YP_874442.1 – hypothetical protein PhtrCp085 (chloroplast), Phaeodactylum tricornutum

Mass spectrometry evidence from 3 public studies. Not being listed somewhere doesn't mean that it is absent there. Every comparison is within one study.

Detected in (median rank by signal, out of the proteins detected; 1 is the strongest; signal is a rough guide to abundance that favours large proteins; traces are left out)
- cultured cells (Phaeodactylum tricornutum with Rhodophyticola sp.); #390 of 4600 (1 study)
- cultured cells (Phaeodactylum tricornutum with Marinobacter sp.); #410 of 4300 (1 study)
- cultured cells; #660 of 3800 (3 studies, 450 to 1700)

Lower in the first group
- cultured Phaeodactylum tricornutum cells; nitrogen starvation (no nitrate) vs nitrogen-rich medium, 7 days: 4.2x (n=3)